DNA replication fork-blocking protein FOB1 (FOB1), Saccharomyces cerevisiae [O13329]

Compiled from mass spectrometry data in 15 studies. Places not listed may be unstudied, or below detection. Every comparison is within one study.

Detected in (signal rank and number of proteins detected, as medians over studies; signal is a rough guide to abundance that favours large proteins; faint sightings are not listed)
cultured cells [#2400 of 3900 (10 studies, middle half 2000 to 2700)]

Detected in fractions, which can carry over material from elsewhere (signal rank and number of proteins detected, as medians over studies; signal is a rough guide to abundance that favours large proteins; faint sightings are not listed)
cultured cells, chromatin [#860 of 4300 (2 studies, 780 to 950)]

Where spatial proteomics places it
nucleus [yeast cells]

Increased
2 h recovery vs YPE growth, wild type — Saccharomyces cerevisiae cells — 1.6× (n=3)

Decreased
Zeocin vs untreated, in wild-type cells — chromatin fraction of alpha-factor G1-arrested Saccharomyces cerevisiae cells — 2.7× (n=3)

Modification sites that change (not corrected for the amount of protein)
T557 phosphorylation (O13329): nitrogen starvation vs exponential growth, wild type — Saccharomyces cerevisiae wild-type cells grown in synthetic dextrose complete medium — 1.6× lower (n=6)